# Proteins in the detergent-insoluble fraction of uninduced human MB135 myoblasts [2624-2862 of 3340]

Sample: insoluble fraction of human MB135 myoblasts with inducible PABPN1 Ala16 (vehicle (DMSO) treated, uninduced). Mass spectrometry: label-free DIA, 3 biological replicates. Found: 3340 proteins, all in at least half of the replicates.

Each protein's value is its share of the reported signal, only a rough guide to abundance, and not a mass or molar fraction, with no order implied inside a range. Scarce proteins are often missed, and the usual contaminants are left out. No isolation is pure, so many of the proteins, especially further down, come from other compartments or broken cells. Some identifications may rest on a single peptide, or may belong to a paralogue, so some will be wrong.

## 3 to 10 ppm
AAR2 Protein AAR2 homolog [Q9Y312]
ABLIM2 Actin-binding LIM protein 2 [Q6H8Q1]: known location: cytoplasm
ACOX1 Peroxisomal acyl-coenzyme A oxidase 1 [Q15067]: known location: peroxisome
ACOX3 Peroxisomal acyl-coenzyme A oxidase 3 [O15254]: known location: peroxisome
AHCYL1/AHCYL2 S-adenosylhomocysteine hydrolase-like protein 1 [O43865]: known location: endoplasmic reticulum and cytoplasm
AHNAK2 Protein AHNAK2 [Q8IVF2]: known location: nucleus
ALDH3B1 Aldehyde dehydrogenase family 3 member B1 [P43353]: known location: cell membrane
AMOTL1 Angiomotin-like protein 1 [Q8IY63]: known location: cell junction and tight junction
AP1B1 AP-1 complex subunit beta-1 [Q10567]: known location: Golgi and cytoplasmic vesicle
AP1G1 AP-1 complex subunit gamma-1 [O43747]: known location: Golgi and cytoplasmic vesicle
APMAP Adipocyte plasma membrane-associated protein [Q9HDC9]: known location: membrane
ARFIP1 Arfaptin-1 [P53367]: known location: Golgi
ARHGAP18 Rho GTPase-activating protein 18 [Q8N392]: known location: cytoplasm
ARL8A ADP-ribosylation factor-like protein 8A [Q96BM9]: known location: late endosome membrane and lysosome
ARMCX2 Armadillo repeat-containing X-linked protein 2 [Q7L311]: known location: mitochondrion
ATP1B1 Sodium/potassium-transporting ATPase subunit beta-1 [P05026]: known location: cell membrane and apical cell membrane
ATXN10 Ataxin-10 [Q9UBB4]: known location: cytoplasm and perinuclear region
AZGP1 Zinc-alpha-2-glycoprotein [P25311]: known location: secreted
BANP Protein BANP [Q8N9N5]: known location: nucleus and cytoplasm
BICD2 Protein bicaudal D homolog 2 [Q8TD16]: known location: Golgi and cytoplasm
BZW2 eIF5-mimic protein 1 [Q9Y6E2]: known location: cytoplasm
CAMK2D Calcium/calmodulin-dependent protein kinase type II subunit delta [Q13557]: known location: cell membrane and sarcolemma
CCDC9 Coiled-coil domain-containing protein 9 [Q9Y3X0]
CDC42EP1 Cdc42 effector protein 1 [Q00587]: known location: endomembrane system and cytoplasm
CDK17 Cyclin-dependent kinase 17 [Q00537]
CDK2 Cyclin-dependent kinase 2 [P24941]: known location: cytoplasm and cytoskeleton
CDKAL1 Threonylcarbamoyladenosine tRNA methylthiotransferase [Q5VV42]: known location: endoplasmic reticulum
CDV3 Protein CDV3 homolog [Q9UKY7]: known location: cytoplasm
CENPV Centromere protein V [Q7Z7K6]: known location: chromosome and centromere
CEP41 Centrosomal protein of 41 kDa [Q9BYV8]: known location: cytoplasm and cytoskeleton
CNIH4 Protein cornichon homolog 4 [Q9P003]: known location: membrane and endoplasmic reticulum
COL6A3 Collagen alpha-3(VI) chain [P12111]: known location: secreted and extracellular space
CST3 Cystatin-C [P01034]: known location: secreted
CSTF2T Cleavage stimulation factor subunit 2 tau variant [Q9H0L4]: known location: nucleus
CUSTOS Protein CUSTOS [Q96C57]: known location: nucleus
DARS2 Aspartate--tRNA ligase, mitochondrial [Q6PI48]: known location: mitochondrion
DCLK1 Serine/threonine-protein kinase DCLK1 [O15075]
DCUN1D3 DCN1-like protein 3 [Q8IWE4]: known location: cell membrane and cytoplasm
DENND10P1/DENND10 Putative DENN domain-containing protein 10 B [Q6NSW5]: known location: late endosome
DNAJC2 DnaJ homolog subfamily C member 2 [Q99543]: known location: nucleus and cytoplasm
EBF3 Transcription factor COE3 [Q9H4W6]: known location: nucleus
ECI1 Enoyl-CoA delta isomerase 1, mitochondrial [P42126]: known location: mitochondrion
ECI2 Enoyl-CoA delta isomerase 2 [O75521]: known location: mitochondrion and peroxisome
EIF2A Eukaryotic translation initiation factor 2A [Q9BY44]
EIF4G3/EIF4G1 Eukaryotic translation initiation factor 4 gamma 3 [O43432]
ENDOD1 Endonuclease domain-containing 1 protein [O94919]: known location: secreted
EPM2AIP1 EPM2A-interacting protein 1 [Q7L775]: known location: endoplasmic reticulum
EPX Eosinophil peroxidase [P11678]: known location: cytoplasmic granule
ERO1A ERO1-like protein alpha [Q96HE7]: known location: endoplasmic reticulum and Golgi
FAM114A1 Protein NOXP20 [Q8IWE2]: known location: cytoplasm
FAM3C Protein FAM3C [Q92520]: known location: secreted and cytoplasmic vesicle
FGL2 Fibroleukin [Q14314]: known location: secreted
FTH1 Ferritin heavy chain [P02794]: known location: cytoplasm and lysosome
GADD45GIP1 Large ribosomal subunit protein mL64 [Q8TAE8]: known location: mitochondrion and nucleus
GAPVD1 GTPase-activating protein and VPS9 domain-containing protein 1 [Q14C86]: known location: membrane and endosome
GARS1 Glycine--tRNA ligase [P41250]: known location: cytoplasm and cell projection
GGCX Vitamin K-dependent gamma-carboxylase [P38435]: known location: endoplasmic reticulum
GHITM Growth hormone-inducible transmembrane protein [Q9H3K2]: known location: mitochondrion
GLOD4 Glyoxalase domain-containing protein 4 [Q9HC38]: known location: mitochondrion
GLRX5 Glutaredoxin-related protein 5, mitochondrial [Q86SX6]: known location: mitochondrion
GSK3B Glycogen synthase kinase-3 beta [P49841]: known location: cytoplasm and nucleus
GSPT1 Eukaryotic peptide chain release factor GTP-binding subunit ERF3A [P15170]
GTF2H4 General transcription factor IIH subunit 4 [Q92759]: known location: nucleus
HARS1 Histidine--tRNA ligase, cytoplasmic [P12081]: known location: cytoplasm
HDAC3 Histone deacetylase 3 [O15379]: known location: nucleus and chromosome
HELLS Lymphoid-specific helicase [Q9NRZ9]: known location: nucleus
HPRT1 Hypoxanthine-guanine phosphoribosyltransferase [P00492]: known location: cytoplasm
IKBKB Inhibitor of nuclear factor kappa-B kinase subunit beta [O14920]: known location: cytoplasm and nucleus
ILVBL 2-hydroxyacyl-CoA lyase 2 [A1L0T0]: known location: endoplasmic reticulum
INO80 Chromatin-remodeling ATPase INO80 [Q9ULG1]: known location: cytoplasm and nucleus
INTS8 Integrator complex subunit 8 [Q75QN2]: known location: nucleus and chromosome
KDELR1/KDELR2 ER lumen protein-retaining receptor 1 [P24390]: known location: Golgi and cytoplasmic vesicle
KDM4B Lysine-specific demethylase 4B [O94953]: known location: nucleus
KEAP1 Kelch-like ECH-associated protein 1 [Q14145]: known location: cytoplasm and nucleus
KNOP1 Lysine-rich nucleolar protein 1 [Q1ED39]: known location: nucleus and nucleolus
LARP4B La-related protein 4B [Q92615]: known location: cytoplasm and cytosol
LLGL1 Lethal(2) giant larvae protein homolog 1 [Q15334]: known location: early endosome membrane and Golgi
LSP1 Lymphocyte-specific protein 1 [P33241]: known location: cell membrane
LTBP1 Latent-transforming growth factor beta-binding protein 1 [Q14766]: known location: secreted and extracellular space
LYZ Lysozyme C [P61626]: known location: secreted
MACROD1 ADP-ribose glycohydrolase MACROD1 [Q9BQ69]: known location: nucleus
MAN2A1 Alpha-mannosidase 2 [Q16706]: known location: Golgi
MAP2K1 Dual specificity mitogen-activated protein kinase kinase 1 [Q02750]: known location: cytoplasm and cytoskeleton
ME2 NAD-dependent malic enzyme, mitochondrial [P23368]: known location: mitochondrion
MED1 Mediator of RNA polymerase II transcription subunit 1 [Q15648]: known location: nucleus
MED12 Mediator of RNA polymerase II transcription subunit 12 [Q93074]: known location: nucleus
MED24 Mediator of RNA polymerase II transcription subunit 24 [O75448]: known location: nucleus
MFGE8 Lactadherin [Q08431]: known location: membrane and secreted
MGAT1 Alpha-1,3-mannosyl-glycoprotein 2-beta-N-acetylglucosaminyltransferase [P26572]: known location: Golgi and cytoplasm
MMTAG2 Multiple myeloma tumor-associated protein 2 [Q9BU76]
MRPL15 Large ribosomal subunit protein uL15m [Q9P015]: known location: mitochondrion
MRPL40 Large ribosomal subunit protein mL40 [Q9NQ50]: known location: mitochondrion
MRPS14 Small ribosomal subunit protein uS14m [O60783]: known location: mitochondrion
MSH3 DNA mismatch repair protein Msh3 [P20585]
MSL1 Male-specific lethal 1 homolog [Q68DK7]: known location: nucleus and nucleoplasm
MSL2 E3 ubiquitin-protein ligase MSL2 [Q9HCI7]: known location: nucleus and chromosome
MTNAP1 Mitochondrial nucleoid-associated protein 1 [Q9BSJ5]: known location: mitochondrion
MYO18A Unconventional myosin-XVIIIa [Q92614]: known location: Golgi and cytoplasm
MYO5A Unconventional myosin-Va [Q9Y4I1]
MYO6 Unconventional myosin-VI [Q9UM54]: known location: Golgi and nucleus
MYOD1 Myoblast determination protein 1 [P15172]: known location: nucleus
NCAPG Condensin complex subunit 3 [Q9BPX3]: known location: nucleus and cytoplasm
NDRG1 Protein NDRG1 [Q92597]: known location: cytoplasm and cytosol
NIT2 Omega-amidase NIT2 [Q9NQR4]: known location: cytoplasm
NOM1 Nucleolar MIF4G domain-containing protein 1 [Q5C9Z4]: known location: nucleus and nucleolus
NUDCD1 NudC domain-containing protein 1 [Q96RS6]: known location: cytoplasm and nucleus
NUSAP1 Nucleolar and spindle-associated protein 1 [Q9BXS6]: known location: cytoplasm and nucleus
OPA1 Dynamin-like GTPase OPA1, mitochondrial [O60313]: known location: mitochondrion
PAIP1 Polyadenylate-binding protein-interacting protein 1 [Q9H074]: known location: cytoplasm
PDCD4 Programmed cell death protein 4 [Q53EL6]: known location: nucleus and cytoplasm
PLCG1 1-phosphatidylinositol 4,5-bisphosphate phosphodiesterase gamma-1 [P19174]: known location: cell projection and lamellipodium
PMVK Phosphomevalonate kinase [Q15126]: known location: cytoplasm and cytosol
POLD2 DNA polymerase delta subunit 2 [P49005]: known location: nucleus
POLR3B DNA-directed RNA polymerase III subunit RPC2 [Q9NW08]: known location: nucleus and cytoplasm
PPP2R5D Serine/threonine-protein phosphatase 2A 56 kDa regulatory subunit delta isoform [Q14738]: known location: cytoplasm and nucleus
PRCP Lysosomal Pro-X carboxypeptidase [P42785]: known location: lysosome
PTPN11 Tyrosine-protein phosphatase non-receptor type 11 [Q06124]: known location: cytoplasm and nucleus
PWWP3A PWWP domain-containing DNA repair factor 3A [Q2TAK8]: known location: nucleus
RAB23 Ras-related protein Rab-23 [Q9ULC3]: known location: cell membrane and cytoplasm
RANBP9 Ran-binding protein 9 [Q96S59]: known location: cytoplasm and nucleus
REEP5 Receptor expression-enhancing protein 5 [Q00765]: known location: endoplasmic reticulum and sarcoplasmic reticulum membrane
RNMT mRNA cap guanine-N(7) methyltransferase [O43148]: known location: nucleus
RRM1 Ribonucleoside-diphosphate reductase large subunit [P23921]: known location: cytoplasm
SAMHD1 Deoxynucleoside triphosphate triphosphohydrolase SAMHD1 [Q9Y3Z3]: known location: nucleus and chromosome
SAR1B Small COPII coat GTPase SAR1B [Q9Y6B6]: known location: endoplasmic reticulum and Golgi
SCARB2 Lysosome membrane protein 2 [Q14108]: known location: lysosome
SCML2 Sex comb on midleg-like protein 2 [Q9UQR0]: known location: nucleus
SEC63 Translocation protein SEC63 homolog [Q9UGP8]: known location: endoplasmic reticulum
SIRT6 NAD-dependent protein deacylase sirtuin-6 [Q8N6T7]: known location: nucleus and chromosome
SLC12A4 Solute carrier family 12 member 4 [Q9UP95]: known location: cell membrane
SLC29A1 Equilibrative nucleoside transporter 1 [Q99808]: known location: basolateral cell membrane and apical cell membrane
SLIRP SRA stem-loop-interacting RNA-binding protein, mitochondrial [Q9GZT3]: known location: mitochondrion and nucleus
SNX9 Sorting nexin-9 [Q9Y5X1]: known location: cytoplasmic vesicle membrane and cell membrane
SPCS2 Signal peptidase complex subunit 2 [Q15005]: known location: endoplasmic reticulum
SRI Sorcin [P30626]: known location: cytoplasm and sarcoplasmic reticulum membrane
SRP68 Signal recognition particle subunit SRP68 [Q9UHB9]: known location: cytoplasm and nucleus
SRP72 Signal recognition particle subunit SRP72 [O76094]: known location: cytoplasm and endoplasmic reticulum
SRPRA Signal recognition particle receptor subunit alpha [P08240]: known location: endoplasmic reticulum
STK17B Serine/threonine-protein kinase 17B [O94768]: known location: nucleus and cell membrane
TAF5 Transcription initiation factor TFIID subunit 5 [Q15542]: known location: nucleus
TAP2 Antigen peptide transporter 2 [Q03519]: known location: endoplasmic reticulum
TBC1D9B TBC1 domain family member 9B [Q66K14]: known location: membrane
TBCD Tubulin-specific chaperone D [Q9BTW9]: known location: cell junction and tight junction
TGFB1I1 Transforming growth factor beta-1-induced transcript 1 protein [O43294]: known location: cell junction and focal adhesion
TGOLN2 Trans-Golgi network integral membrane protein 2 [O43493]: known location: cell membrane and Golgi
THOP1 Thimet oligopeptidase [P52888]: known location: cytoplasm
TMX2 Thioredoxin-related transmembrane protein 2 [Q9Y320]: known location: endoplasmic reticulum and mitochondrion
TRIM25 E3 ubiquitin/ISG15 ligase TRIM25 [Q14258]: known location: cytoplasm and stress granule
TRMT1L tRNA (guanine(27)-N(2))-dimethyltransferase [Q7Z2T5]: known location: nucleus and nucleolus
TTC7B Tetratricopeptide repeat protein 7B [Q86TV6]: known location: cytoplasm and cytosol
TTLL12 Tubulin--tyrosine ligase-like protein 12 [Q14166]: known location: cytoplasm and midbody
TTN Titin [Q8WZ42]: known location: cytoplasm and nucleus
UBA6 Ubiquitin-like modifier-activating enzyme 6 [A0AVT1]
UBE3A Ubiquitin-protein ligase E3A [Q05086]: known location: cytoplasm and nucleus
UGDH UDP-glucose 6-dehydrogenase [O60701]
VPS45 Vacuolar protein sorting-associated protein 45 [Q9NRW7]: known location: Golgi and endosome membrane
WDR89 WD repeat-containing protein 89 [Q96FK6]
YEATS2 YEATS domain-containing protein 2 [Q9ULM3]: known location: nucleus
ZBTB43 Zinc finger and BTB domain-containing protein 43 [O43298]: known location: nucleus
ZC3H13 Zinc finger CCCH domain-containing protein 13 [Q5T200]: known location: nucleus and nucleoplasm
ZC3H15 Zinc finger CCCH domain-containing protein 15 [Q8WU90]: known location: cytoplasm and nucleus
ZC3H7B Zinc finger CCCH domain-containing protein 7B [Q9UGR2]: known location: nucleus
ZC3HAV1 Zinc finger CCCH-type antiviral protein 1 [Q7Z2W4]: known location: cytoplasm and nucleus
ZDHHC5 Palmitoyltransferase ZDHHC5 [Q9C0B5]: known location: cell membrane and synapse
ZFHX3 Zinc finger homeobox protein 3 [Q15911]: known location: nucleus and cytoplasm
ZHX3/ZHX2 Zinc fingers and homeoboxes protein 3 [Q9H4I2]: known location: nucleus
ZNF316 Zinc finger protein 316 [A6NFI3]: known location: nucleus
ZRANB2 Zinc finger Ran-binding domain-containing protein 2 [O95218]: known location: nucleus

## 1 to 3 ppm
ABCD1 ATP-binding cassette sub-family D member 1 [P33897]: known location: peroxisome and mitochondrion
AGO1 Protein argonaute-1 [Q9UL18]: known location: cytoplasm and p-body
ANGPTL2 Angiopoietin-related protein 2 [Q9UKU9]: known location: secreted
ARL3 ADP-ribosylation factor-like protein 3 [P36405]: known location: Golgi and cytoplasm
ASPM Abnormal spindle-like microcephaly-associated protein [Q8IZT6]: known location: cytoplasm and cytoskeleton
BAHD1 Bromo adjacent homology domain-containing 1 protein [Q8TBE0]: known location: nucleus and chromosome
BLMH Bleomycin hydrolase [Q13867]: known location: cytoplasm and cytoplasmic granule
CCNH Cyclin-H [P51946]: known location: nucleus
CDK13/CDK12 Cyclin-dependent kinase 13 [Q14004]: known location: nucleus
CDKN2AIP CDKN2A-interacting protein [Q9NXV6]: known location: nucleus and nucleoplasm
CDYL2 Chromodomain Y-like protein 2 [Q8N8U2]: known location: nucleus
CEP112 Centrosomal protein of 112 kDa [Q8N8E3]: known location: cytoplasm and cytoskeleton
CHD6/CHD8 Chromodomain-helicase-DNA-binding protein 6 [Q8TD26]: known location: nucleus and nucleoplasm
CIC Protein capicua homolog [Q96RK0]: known location: nucleus
CKAP2L Cytoskeleton-associated protein 2-like [Q8IYA6]: known location: cytoplasm and cytoskeleton
COASY Bifunctional coenzyme A synthase [Q13057]: known location: cytoplasm and mitochondrion
COL6A2 Collagen alpha-2(VI) chain [P12110]: known location: secreted and extracellular space
COPZ1 Coatomer subunit zeta-1 [P61923]: known location: cytoplasm and Golgi
CTNNBL1 Beta-catenin-like protein 1 [Q8WYA6]: known location: nucleus and cytoplasm
DDT D-dopachrome decarboxylase [P30046]: known location: cytoplasm
DHX38 Pre-mRNA-splicing factor ATP-dependent RNA helicase PRP16 [Q92620]: known location: nucleus
DNAJC17 DnaJ homolog subfamily C member 17 [Q9NVM6]: known location: cytoplasm and nucleus
DRG2 Developmentally-regulated GTP-binding protein 2 [P55039]: known location: nucleus and cytoplasm
ECPAS Proteasome adapter and scaffold protein ECM29 [Q5VYK3]: known location: endoplasmic reticulum and endosome
FBXO28 F-box only protein 28 [Q9NVF7]: known location: chromosome and centromere
GGCT Gamma-glutamylcyclotransferase [O75223]
GNL3L Guanine nucleotide-binding protein-like 3-like protein [Q9NVN8]: known location: nucleus and nucleolus
GPKOW G-patch domain and KOW motifs-containing protein [Q92917]: known location: nucleus
IQGAP3 Ras GTPase-activating-like protein IQGAP3 [Q86VI3]
ITPA Inosine triphosphate pyrophosphatase [Q9BY32]: known location: cytoplasm
JUP/CTNNB1 Junction plakoglobin [P14923]: known location: cell junction and adherens junction
KDM2B Lysine-specific demethylase 2B [Q8NHM5]: known location: nucleus and nucleolus
KIRREL1 Kin of IRRE-like protein 1 [Q96J84]: known location: cell membrane
MEF2D Myocyte-specific enhancer factor 2D [Q14814]: known location: nucleus
MESD LRP chaperone MESD [Q14696]: known location: endoplasmic reticulum
MGA MAX gene-associated protein [Q8IWI9]: known location: nucleus
MGLL Monoglyceride lipase [Q99685]: known location: cytoplasm and cytosol
MGST2 Microsomal glutathione S-transferase 2 [Q99735]: known location: endoplasmic reticulum and microsome membrane
MPDU1 Mannose-P-dolichol utilization defect 1 protein [O75352]: known location: membrane
MPHOSPH6 M-phase phosphoprotein 6 [Q99547]: known location: nucleus and nucleolus
MRPL55 Large ribosomal subunit protein mL55 [Q7Z7F7]: known location: mitochondrion
NT5DC3 5'-nucleotidase domain-containing protein 3 [Q86UY8]
PCDHB2 Protocadherin beta-2 [Q9Y5E7]: known location: cell membrane
PHF10 PHD finger protein 10 [Q8WUB8]: known location: nucleus
PITX1/PITX2 Pituitary homeobox 1 [P78337]: known location: nucleus
PNP Purine nucleoside phosphorylase [P00491]: known location: cytoplasm
POC5 Centrosomal protein POC5 [Q8NA72]: known location: cytoplasm and cytoskeleton
PPP2R3C Serine/threonine-protein phosphatase 2A regulatory subunit B'' subunit gamma [Q969Q6]: known location: nucleus and cytoplasm
PRRC2A Protein PRRC2A [P48634]: known location: cytoplasm and nucleus
RAB12 Ras-related protein Rab-12 [Q6IQ22]: known location: recycling endosome membrane and lysosome
RAF1/ARAF RAF proto-oncogene serine/threonine-protein kinase [P04049]: known location: cytoplasm and cell membrane
RBBP6 E3 ubiquitin-protein ligase RBBP6 [Q7Z6E9]: known location: nucleus and nucleolus
RBM27 RNA-binding protein 27 [Q9P2N5]: known location: cytoplasm and nucleus
RBM3 RNA-binding protein 3 [P98179]: known location: nucleus and cytoplasm
RFX1 MHC class II regulatory factor RFX1 [P22670]: known location: nucleus
RNF170 E3 ubiquitin-protein ligase RNF170 [Q96K19]: known location: endoplasmic reticulum
RPRD1A Regulation of nuclear pre-mRNA domain-containing protein 1A [Q96P16]: known location: nucleus
SEC11A Signal peptidase complex catalytic subunit SEC11A [P67812]: known location: endoplasmic reticulum
SERINC1 Serine incorporator 1 [Q9NRX5]: known location: endoplasmic reticulum
SPTLC1 Serine palmitoyltransferase 1 [O15269]: known location: endoplasmic reticulum
STX4 Syntaxin-4 [Q12846]: known location: cell membrane and cell projection
TAF6 Transcription initiation factor TFIID subunit 6 [P49848]: known location: nucleus
TCEAL3 Transcription elongation factor A protein-like 3 [Q969E4]: known location: nucleus
TMEM33 Transmembrane protein 33 [P57088]: known location: endoplasmic reticulum and melanosome
TOLLIP Toll-interacting protein [Q9H0E2]: known location: cytoplasm and endosome
TONSL Tonsoku-like protein [Q96HA7]: known location: nucleus and chromosome
TSN Translin [Q15631]: known location: cytoplasm and nucleus
TXNDC17 Thioredoxin domain-containing protein 17 [Q9BRA2]: known location: cytoplasm
UFL1 E3 UFM1-protein ligase 1 [O94874]: known location: endoplasmic reticulum and cytoplasm
ZC3H7A Zinc finger CCCH domain-containing protein 7A [Q8IWR0]: known location: nucleus
ZFP91 E3 ubiquitin-protein ligase ZFP91 [Q96JP5]: known location: nucleus